PC O-35:5

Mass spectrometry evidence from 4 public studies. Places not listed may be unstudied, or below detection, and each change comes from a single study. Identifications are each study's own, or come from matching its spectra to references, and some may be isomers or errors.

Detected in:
whole body (Haemonchus contortus); 1 study
blood plasma (Homo sapiens); 1 study
lung (Mus musculus); 1 study
mPDAC1 cells (Mus musculus); 1 study
pancreatic cancer cells (Mus musculus); 1 study

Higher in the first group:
lipid-depleted vs lipid-replete serum, in RPMI — KrasG12D; Trp53-null mouse pancreatic ductal adenocarcinoma cells (mPDAC1) cultured in RPMI-1640 — 2.4× (n=3)

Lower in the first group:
whole-body Gclc knockout vs wild type, both tamoxifen-treated — serum of adult mice — 1.8× (n=4)